**tsp-8 – Tetraspanin, Caenorhabditis elegans**

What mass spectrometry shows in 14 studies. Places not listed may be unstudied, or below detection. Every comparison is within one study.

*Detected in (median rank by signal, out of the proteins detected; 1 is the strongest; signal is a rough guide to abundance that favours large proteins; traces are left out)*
• whole animal [no. 2100 of 5000 (3 studies, 230 to 2400)]
• whole organism [no. 2000 of 4000 (4 studies, 1800 to 2600)]
• whole body [no. 2300 of 5100 (4 studies, 1800 to 2700)]
• dauer larva [no. 2000 of 3100 (1 study)]
• young adult [no. 3100 of 5200 (2 studies, 2900 to 3300)]

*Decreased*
• day 5 vs day 1 of adulthood, wild type [whole adult C. elegans worms]: 2.9x (n=4)
• day 15 vs day 1 of adulthood, wild type [whole adult C. elegans worms]: 1.8x (n=4)